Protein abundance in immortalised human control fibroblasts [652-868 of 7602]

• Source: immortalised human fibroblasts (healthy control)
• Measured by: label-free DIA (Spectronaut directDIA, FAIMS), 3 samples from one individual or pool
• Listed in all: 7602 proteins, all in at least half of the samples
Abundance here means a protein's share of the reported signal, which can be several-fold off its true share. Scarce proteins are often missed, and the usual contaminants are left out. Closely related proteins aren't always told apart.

| rank | gene name | protein | share (%) |
| --- | --- | --- | --- |
| 652 | ACAA2 | 3-ketoacyl-CoA thiolase, mitochondrial | 0.026 |
| 653 | RPL19 | Large ribosomal subunit protein eL19 | 0.026 |
| 654 | C1QBP | Complement component 1 Q subcomponent-binding protein, mitochondrial | 0.026 |
| 655 | EIF4G1 | Eukaryotic translation initiation factor 4 gamma 1 | 0.026 |
| 656 | RAB21 | Ras-related protein Rab-21 | 0.026 |
| 657 | TECR | Very-long-chain enoyl-CoA reductase | 0.026 |
| 658 | MAGOH | Protein mago nashi homolog | 0.026 |
| 659 | UBA1 | Ubiquitin-like modifier-activating enzyme 1 | 0.026 |
| 660 | EIF3A | Eukaryotic translation initiation factor 3 subunit A | 0.026 |
| 661 | DUT | Deoxyuridine 5'-triphosphate nucleotidohydrolase, mitochondrial | 0.026 |
| 662 | DDB1 | DNA damage-binding protein 1 | 0.026 |
| 663 | ACTL6A | Actin-like protein 6A | 0.026 |
| 664 | NCEH1 | Neutral cholesterol ester hydrolase 1 | 0.026 |
| 665 | CBX1 | Chromobox protein homolog 1 | 0.026 |
| 666 | IDH3A | Isocitrate dehydrogenase [NAD] subunit alpha, mitochondrial | 0.025 |
| 667 | ARHGDIA | Rho GDP-dissociation inhibitor 1 | 0.025 |
| 668 | NPC2 | NPC intracellular cholesterol transporter 2 | 0.025 |
| 669 | SF3B6 | Splicing factor 3B subunit 6 | 0.025 |
| 670 | RAD23B | UV excision repair protein RAD23 homolog B | 0.025 |
| 671 | UGGT1 | UDP-glucose:glycoprotein glucosyltransferase 1 | 0.025 |
| 672 | PLS3 | Plastin-3 | 0.025 |
| 673 | DECR1 | 2,4-dienoyl-CoA reductase [(3E)-enoyl-CoA-producing], mitochondrial | 0.025 |
| 674 | SDHB | Succinate dehydrogenase [ubiquinone] iron-sulfur subunit, mitochondrial | 0.025 |
| 675 | OGDH | 2-oxoglutarate dehydrogenase complex component E1 | 0.025 |
| 676 | PDLIM7 | PDZ and LIM domain protein 7 | 0.025 |
| 677 | MCM3 | DNA replication licensing factor MCM3 | 0.025 |
| 678 | ANP32B | Acidic leucine-rich nuclear phosphoprotein 32 family member B | 0.025 |
| 679 | ST13 | Hsc70-interacting protein | 0.025 |
| 680 | EPHA2 | Ephrin type-A receptor 2 | 0.025 |
| 681 | ACIN1 | Apoptotic chromatin condensation inducer in the nucleus | 0.025 |
| 682 | CLTB | Clathrin light chain B | 0.025 |
| 683 | SRRM2 | Serine/arginine repetitive matrix protein 2 | 0.025 |
| 684 | CHCHD3 | MICOS complex subunit MIC19 | 0.025 |
| 685 | STOM | Stomatin | 0.025 |
| 686 | S100A6 | Protein S100-A6 | 0.025 |
| 687 | TBCA | Tubulin-specific chaperone A | 0.025 |
| 688 | PSMA6 | Proteasome subunit alpha type-6 | 0.025 |
| 689 | SNU13 | NHP2-like protein 1 | 0.024 |
| 690 | SEPTIN11 | Septin-11 | 0.024 |
| 691 | ARL8B | ADP-ribosylation factor-like protein 8B | 0.024 |
| 692 | IGF2R | Cation-independent mannose-6-phosphate receptor | 0.024 |
| 693 | SLC25A1 | Tricarboxylate transport protein, mitochondrial | 0.024 |
| 694 | USP14 | Ubiquitin carboxyl-terminal hydrolase 14 | 0.024 |
| 695 | CLIC4 | Chloride intracellular channel protein 4 | 0.024 |
| 696 | KARS1 | Lysine--tRNA ligase | 0.024 |
| 697 | MYL9 | Myosin regulatory light polypeptide 9 | 0.024 |
| 698 | NAPA | Alpha-soluble NSF attachment protein | 0.024 |
| 699 | ATAD3A | ATPase family AAA domain-containing protein 3A | 0.024 |
| 700 | PSMD11 | 26S proteasome non-ATPase regulatory subunit 11 | 0.024 |
| 701 | PTBP2 | Polypyrimidine tract-binding protein 2 | 0.024 |
| 702 | MAT2A | S-adenosylmethionine synthase isoform type-2 | 0.024 |
| 703 | COMT | Catechol O-methyltransferase | 0.024 |
| 704 | CPSF6 | Cleavage and polyadenylation specificity factor subunit 6 | 0.024 |
| 705 | ARPC3 | Actin-related protein 2/3 complex subunit 3 | 0.024 |
| 706 | ACOT9 | Acyl-coenzyme A thioesterase 9, mitochondrial | 0.024 |
| 707 | ILK | Scaffold protein ILK | 0.024 |
| 708 | PDHA1 | Pyruvate dehydrogenase E1 component subunit alpha, somatic form, mitochondrial | 0.024 |
| 709 | COX5A | Cytochrome c oxidase subunit 5A, mitochondrial | 0.024 |
| 710 | NNMT | Nicotinamide N-methyltransferase | 0.024 |
| 711 | ATP5ME | ATP synthase F(0) complex subunit e, mitochondrial | 0.024 |
| 712 | PNN | Pinin | 0.024 |
| 713 | NUDC | Nuclear migration protein nudC | 0.024 |
| 714 | MCM4 | DNA replication licensing factor MCM4 | 0.024 |
| 715 | TXNRD1 | Thioredoxin reductase 1, cytoplasmic | 0.024 |
| 716 | MCM7 | DNA replication licensing factor MCM7 | 0.023 |
| 717 | TUBB2B | Tubulin beta-2B chain | 0.023 |
| 718 | RBM39 | RNA-binding protein 39 | 0.023 |
| 719 | GPD2 | Glycerol-3-phosphate dehydrogenase, mitochondrial | 0.023 |
| 720 | SEPTIN9 | Septin-9 | 0.023 |
| 721 | FUBP3 | Far upstream element-binding protein 3 | 0.023 |
| 722 | RARS1 | Arginine--tRNA ligase, cytoplasmic | 0.023 |
| 723 | EIF3I | Eukaryotic translation initiation factor 3 subunit I | 0.023 |
| 724 | SMC1A | Structural maintenance of chromosomes protein 1A | 0.023 |
| 725 | VAT1 | Synaptic vesicle membrane protein VAT-1 homolog | 0.023 |
| 726 | PSMA1 | Proteasome subunit alpha type-1 | 0.023 |
| 727 | PTPN1 | Tyrosine-protein phosphatase non-receptor type 1 | 0.023 |
| 728 | FSCN1 | Fascin | 0.023 |
| 729 | GTPBP4 | GTP-binding protein 4 | 0.023 |
| 730 | API5 | Apoptosis inhibitor 5 | 0.023 |
| 731 | CDC5L | Cell division cycle 5-like protein | 0.023 |
| 732 | EIF5 | Eukaryotic translation initiation factor 5 | 0.023 |
| 733 | PSMD2 | 26S proteasome non-ATPase regulatory subunit 2 | 0.023 |
| 734 | EIF2S3 | Eukaryotic translation initiation factor 2 subunit 3 | 0.023 |
| 735 | TOMM70 | Mitochondrial import receptor subunit TOM70 | 0.023 |
| 736 | SCP2 | Sterol carrier protein 2 | 0.023 |
| 737 | SRRT | Serrate RNA effector molecule homolog | 0.023 |
| 738 | CTSC | Dipeptidyl peptidase 1 | 0.023 |
| 739 | SNTB2 | Beta-2-syntrophin | 0.023 |
| 740 | MBOAT7 | Membrane-bound acylglycerophosphatidylinositol O-acyltransferase MBOAT7 | 0.023 |
| 741 | MLEC | Malectin | 0.022 |
| 742 | DNAJC3 | DnaJ homolog subfamily C member 3 | 0.022 |
| 743 | GSTO1 | Glutathione S-transferase omega-1 | 0.022 |
| 744 | CTTN | Src substrate cortactin | 0.022 |
| 745 | RNH1 | Ribonuclease inhibitor | 0.022 |
| 746 | EBNA1BP2 | Probable rRNA-processing protein EBP2 | 0.022 |
| 747 | FXR2 | RNA-binding protein FXR2 | 0.022 |
| 748 | SNRPG | Small nuclear ribonucleoprotein G | 0.022 |
| 749 | DSTN | Destrin | 0.022 |
| 750 | AP2S1 | AP-2 complex subunit sigma | 0.022 |
| 751 | PLOD1 | Procollagen-lysine,2-oxoglutarate 5-dioxygenase 1 | 0.022 |
| 752 | MRTO4 | mRNA turnover protein 4 homolog | 0.022 |
| 753 | SUMO1 | Small ubiquitin-related modifier 1 | 0.022 |
| 754 | MOV10 | Helicase MOV-10 | 0.022 |
| 755 | COL2A1 | Collagen alpha-1(II) chain | 0.022 |
| 756 | CHD4 | Chromodomain-helicase-DNA-binding protein 4 | 0.022 |
| 757 | NUP155 | Nuclear pore complex protein Nup155 | 0.022 |
| 758 | OFD1 | Centriole and centriolar satellite protein OFD1 | 0.022 |
| 759 | STT3B | Dolichyl-diphosphooligosaccharide--protein glycosyltransferase subunit STT3B | 0.022 |
| 760 | ATP2B1 | Plasma membrane calcium-transporting ATPase 1 | 0.022 |
| 761 | COL12A1 | Collagen alpha-1(XII) chain | 0.022 |
| 762 | EMC1 | ER membrane protein complex subunit 1 | 0.022 |
| 763 | MANF | Mesencephalic astrocyte-derived neurotrophic factor | 0.022 |
| 764 | LSM4 | U6 snRNA-associated Sm-like protein LSm4 | 0.022 |
| 765 | SEC31A | Protein transport protein Sec31A | 0.022 |
| 766 | HDGF | Hepatoma-derived growth factor | 0.022 |
| 767 | EIF3K | Eukaryotic translation initiation factor 3 subunit K | 0.022 |
| 768 | PSME2 | Proteasome activator complex subunit 2 | 0.022 |
| 769 | ALDH9A1 | 4-trimethylaminobutyraldehyde dehydrogenase | 0.022 |
| 770 | PABPC4 | Polyadenylate-binding protein 4 | 0.022 |
| 771 | PLIN3 | Perilipin-3 | 0.022 |
| 772 | IPO7 | Importin-7 | 0.022 |
| 773 | SAFB | Scaffold attachment factor B1 | 0.022 |
| 774 | ISG15 | Ubiquitin-like protein ISG15 | 0.022 |
| 775 | SLIRP | SRA stem-loop-interacting RNA-binding protein, mitochondrial | 0.022 |
| 776 | AXL | Tyrosine-protein kinase receptor UFO | 0.021 |
| 777 | USO1 | General vesicular transport factor p115 | 0.021 |
| 778 | TUBA1C | Tubulin alpha-1C chain | 0.021 |
| 779 | CAPNS1 | Calpain small subunit 1 | 0.021 |
| 780 | BZW1 | eIF5-mimic protein 2 | 0.021 |
| 781 | SLC16A3 | Monocarboxylate transporter 4 | 0.021 |
| 782 | ARPC5 | Actin-related protein 2/3 complex subunit 5 | 0.021 |
| 783 | PCYOX1 | Prenylcysteine oxidase 1 | 0.021 |
| 784 | MAPRE1 | Microtubule-associated protein RP/EB family member 1 | 0.021 |
| 785 | LSM8 | U6 snRNA-associated Sm-like protein LSm8 | 0.021 |
| 786 | COPG1 | Coatomer subunit gamma-1 | 0.021 |
| 787 | PSMC4 | 26S proteasome regulatory subunit 6B | 0.021 |
| 788 | PSMC5 | 26S proteasome regulatory subunit 8 | 0.021 |
| 789 | AHCY | Adenosylhomocysteinase | 0.021 |
| 790 | EIF3G | Eukaryotic translation initiation factor 3 subunit G | 0.021 |
| 791 | SMARCC2 | SWI/SNF complex subunit SMARCC2 | 0.021 |
| 792 | PSME3 | Proteasome activator complex subunit 3 | 0.021 |
| 793 | EMD | Emerin | 0.021 |
| 794 | FKBP3 | Peptidyl-prolyl cis-trans isomerase FKBP3 | 0.021 |
| 795 | BRIX1 | Ribosome biogenesis protein BRX1 homolog | 0.021 |
| 796 | NAT10 | RNA cytidine acetyltransferase | 0.021 |
| 797 | SIPA1 | Signal-induced proliferation-associated protein 1 | 0.021 |
| 798 | CISD2 | CDGSH iron-sulfur domain-containing protein 2 | 0.021 |
| 799 | PSMB1 | Proteasome subunit beta type-1 | 0.021 |
| 800 | EPHX1 | Epoxide hydrolase 1 | 0.021 |
| 801 | NDUFA9 | NADH dehydrogenase [ubiquinone] 1 alpha subcomplex subunit 9, mitochondrial | 0.021 |
| 802 | ARPC1B | Actin-related protein 2/3 complex subunit 1B | 0.021 |
| 803 | NDUFS2 | NADH dehydrogenase [ubiquinone] iron-sulfur protein 2, mitochondrial | 0.021 |
| 804 | UQCRH | Cytochrome b-c1 complex subunit 6, mitochondrial | 0.021 |
| 805 | GLO1 | Lactoylglutathione lyase | 0.021 |
| 806 | FDPS | Farnesyl pyrophosphate synthase | 0.021 |
| 807 | METAP1 | Methionine aminopeptidase 1 | 0.021 |
| 808 | NDUFS1 | NADH-ubiquinone oxidoreductase 75 kDa subunit, mitochondrial | 0.02 |
| 809 | DPM1 | Dolichol-phosphate mannosyltransferase subunit 1 | 0.02 |
| 810 | EIF3L | Eukaryotic translation initiation factor 3 subunit L | 0.02 |
| 811 | PSMD3 | 26S proteasome non-ATPase regulatory subunit 3 | 0.02 |
| 812 | NDUFS8 | NADH dehydrogenase [ubiquinone] iron-sulfur protein 8, mitochondrial | 0.02 |
| 813 | PDAP1 | 28 kDa heat- and acid-stable phosphoprotein | 0.02 |
| 814 | EWSR1 | RNA-binding protein EWS | 0.02 |
| 815 | LASP1 | LIM and SH3 domain protein 1 | 0.02 |
| 816 | NUCB2 | Nucleobindin-2 | 0.02 |
| 817 | RECQL | ATP-dependent DNA helicase Q1 | 0.02 |
| 818 | TM9SF2 | Transmembrane 9 superfamily member 2 | 0.02 |
| 819 | PSMB4 | Proteasome subunit beta type-4 | 0.02 |
| 820 | EHD4 | EH domain-containing protein 4 | 0.02 |
| 821 | PSMB3 | Proteasome subunit beta type-3 | 0.02 |
| 822 | NUMA1 | Nuclear mitotic apparatus protein 1 | 0.02 |
| 823 | CBR1 | Carbonyl reductase [NADPH] 1 | 0.02 |
| 824 | GLG1 | Golgi apparatus protein 1 | 0.02 |
| 825 | LAP3 | Cytosol aminopeptidase | 0.02 |
| 826 | NUP160 | Nuclear pore complex protein Nup160 | 0.02 |
| 827 | DTYMK | Thymidylate kinase | 0.02 |
| 828 | PSMC3 | 26S proteasome regulatory subunit 6A | 0.02 |
| 829 | SEPTIN2 | Septin-2 | 0.02 |
| 830 | FLOT1 | Flotillin-1 | 0.02 |
| 831 | DNAJC8 | DnaJ homolog subfamily C member 8 | 0.02 |
| 832 | NUP50 | Nuclear pore complex protein Nup50 | 0.02 |
| 833 | PALM2AKAP2 | PALM2-AKAP2 fusion protein | 0.02 |
| 834 | SUCLG2 | Succinate--CoA ligase [GDP-forming] subunit beta, mitochondrial | 0.02 |
| 835 | SKP1 | S-phase kinase-associated protein 1 | 0.02 |
| 836 | PSMC2 | 26S proteasome regulatory subunit 7 | 0.02 |
| 837 | EIF4G2 | Eukaryotic translation initiation factor 4 gamma 2 | 0.02 |
| 838 | GPX8 | Probable glutathione peroxidase 8 | 0.02 |
| 839 | SCD | Stearoyl-CoA desaturase | 0.02 |
| 840 | DDX6 | Probable ATP-dependent RNA helicase DDX6 | 0.02 |
| 841 | ARF6 | ADP-ribosylation factor 6 | 0.02 |
| 842 | NPTN | Neuroplastin | 0.02 |
| 843 | MTHFD1 | C-1-tetrahydrofolate synthase, cytoplasmic | 0.02 |
| 844 | EPRS1 | Bifunctional glutamate/proline--tRNA ligase | 0.02 |
| 845 | CSNK2B | Casein kinase II subunit beta | 0.019 |
| 846 | RRP9 | U3 small nucleolar RNA-interacting protein 2 | 0.019 |
| 847 | TM9SF3 | Transmembrane 9 superfamily member 3 | 0.019 |
| 848 | NUP205 | Nuclear pore complex protein Nup205 | 0.019 |
| 849 | NIP7 | 60S ribosome subunit biogenesis protein NIP7 homolog | 0.019 |
| 850 | DAB2 | Disabled homolog 2 | 0.019 |
| 851 | COX5B | Cytochrome c oxidase subunit 5B, mitochondrial | 0.019 |
| 852 | CPSF7 | Cleavage and polyadenylation specificity factor subunit 7 | 0.019 |
| 853 | RRAS | Ras-related protein R-Ras | 0.019 |
| 854 | TMED7 | Transmembrane emp24 domain-containing protein 7 | 0.019 |
| 855 | GNL3 | Guanine nucleotide-binding protein-like 3 | 0.019 |
| 856 | ACO2 | Aconitate hydratase, mitochondrial | 0.019 |
| 857 | BAG2 | BAG family molecular chaperone regulator 2 | 0.019 |
| 858 | RAB10 | Ras-related protein Rab-10 | 0.019 |
| 859 | QARS1 | Glutamine--tRNA ligase | 0.019 |
| 860 | MYLK | Myosin light chain kinase, smooth muscle | 0.019 |
| 861 | TNC | Tenascin | 0.019 |
| 862 | ATP6V1A | V-type proton ATPase catalytic subunit A | 0.019 |
| 863 | PSMD12 | 26S proteasome non-ATPase regulatory subunit 12 | 0.019 |
| 864 | CYP51A1 | Lanosterol 14-alpha demethylase | 0.019 |
| 865 | PSMB7 | Proteasome subunit beta type-7 | 0.019 |
| 866 | LBR | Delta(14)-sterol reductase LBR | 0.019 |
| 867 | PSMD8 | 26S proteasome non-ATPase regulatory subunit 8 | 0.019 |
| 868 | EIF3J | Eukaryotic translation initiation factor 3 subunit J | 0.019 |